Macaca mulatta FGG (Fibrinogen gamma chain)

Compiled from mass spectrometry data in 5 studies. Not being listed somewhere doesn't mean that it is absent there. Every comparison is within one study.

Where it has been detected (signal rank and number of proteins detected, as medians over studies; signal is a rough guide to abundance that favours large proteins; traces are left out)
- cerebrospinal fluid — rank 44 of 750 (1 study)
- seminal plasma — rank 780 of 1600 (1 study)
- primary visual cortex — rank 850 of 1200 (1 study)

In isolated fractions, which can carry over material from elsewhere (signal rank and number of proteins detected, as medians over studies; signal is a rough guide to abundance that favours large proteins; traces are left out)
- blood plasma, depleted of abundant proteins — rank 29 of 300 (1 study)
- amniotic fluid, depleted of abundant proteins — rank 90 of 1300 (1 study)

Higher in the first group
- albumin-depleted amniotic fluid from pregnant rhesus macaques; gestation day 135 vs day 85: 1.5x (n=7)